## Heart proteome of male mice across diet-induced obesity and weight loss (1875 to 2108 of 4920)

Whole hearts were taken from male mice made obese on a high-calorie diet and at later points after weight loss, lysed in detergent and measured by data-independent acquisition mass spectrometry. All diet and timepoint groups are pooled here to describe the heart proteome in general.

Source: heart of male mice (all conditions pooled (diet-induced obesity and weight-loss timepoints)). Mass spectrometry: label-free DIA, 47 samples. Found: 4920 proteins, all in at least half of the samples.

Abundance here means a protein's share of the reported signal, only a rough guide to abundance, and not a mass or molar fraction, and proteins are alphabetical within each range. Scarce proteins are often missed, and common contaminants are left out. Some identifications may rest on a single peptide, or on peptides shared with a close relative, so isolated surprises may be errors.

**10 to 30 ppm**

Actl7a
Add1
Add3
Afdn
Afm
Ago2
Agpat2
Akap12
Aldh3a2
Alkbh3
Ankrd1
Aoc3
Ap1m1
Apex1
Asah1
Atp2b1
Atp6v0d1
Bag6
Bax
Bst2
C4b
Ca14
Cacybp
Camk2a
Capg
Capn1
Cars2
Cav2
Cd300lg
Cd34
Cdc34
Cdh5
Celf2
Chchd1
Chd5
Clasp1
Cnpy2
Cops6
Cops7a
Cox14
Cpt1a
Creg1
Csde1
Csnk1a1
Csnk2b
Ctsa
Cul1
Cul2
Cystm1
Daam1
Dad1
Dars2
Denr
Dhrs1
Dhrs7b
Dlg1
Dnaja1
Dpp3
Dusp23
Eif2a
Eif2b5
Eif2s3y
Eif3k
Eif5
Eif6
Emc1
Emd
Emilin1
Epb41
Epdr1
Erp44
Esyt1
Ewsr1
Fadd
FAM120A
Fam83h
Farsb
Fdx2
Galk1
Galk2
Glg1
Grcc10
Grsf1
Gsk3a
Gspt1
Hdhd5
Hebp1
Hectd1
Hm13
Hnrnph2
Hp
Hprt1
Hsd11b1
Hspb3
Huwe1
Hyou1
Itga1
Itm2b
Ivns1abp
Jpt1
Kank2
Kdm3b
Kras
Lamtor1
Lancl1
Ldaf1
Ldhd
Lin7c
Lrrc39
Lypla2
Maoa
Map7d1
Mapk1
Mapk14
Mlec
Mrpl16
Mrpl27
Mrpl3
Mrpl32
Mrpl38
Mrpl40
Mrpl50
Mrpl53
Mrpl55
Mrps10
Mrps14
Mrps2
Mrps31
Mtap
Mtif2
Mtmr4
Mycbp
Mylk
Naa15
Nhlrc2
Nif3l1
Nit1
Nme3
Npepl1
Nucb1
Nudt13
Nudt21
Nudt4
Nudt6
Ostf1
Pak2
Parva
Pcyt1a
Pdlim4
Pfkfb1
Pgrmc1
Phyh
Pi4ka
Pitpnb
Pnpo
Podxl
Ppcs
Ppm1k
Ppox
Ppp1r12c
Ppp2r3d
Ppp5c
Prmt5
Prodh
Prpf19
Prpf8
Prune1
Psmb3
Ptdss1
Pter
Ptrh2
Qrsl1
Rab35
Rabggta
Rbm3
Rexo2
Rhog
Rpia
Rragc
Rrbp1
RtcA
Sacs
Samhd1
Sars2
Sdhaf1
Sec11a
Selenot
Septin6
Serpine2
Sirt2
Slc27a4
Smim12
Smpd2
Snrnp70
Snrpd2
Snx1
Spta1
Srprb
Srsf4
Ssb
Ssr1
Stk24
Sun2
Tacc2
Tamm41
Tbcb
Tefm
Tjp1
Tmbim6
Tmed5
Tmem43
Tmx3
Tnpo1
Tomm5
Tp53bp1
Tpp2
Trip10
Tspan9
Ttc19
Ttc23l
Txndc12
Ube2i
Uggt1
Uqcc3
Uso1
Vamp2
Vmp1
Vps36
Vwa1
Xpnpep1
Yars2
Ybx3
Yme1l1
Znf692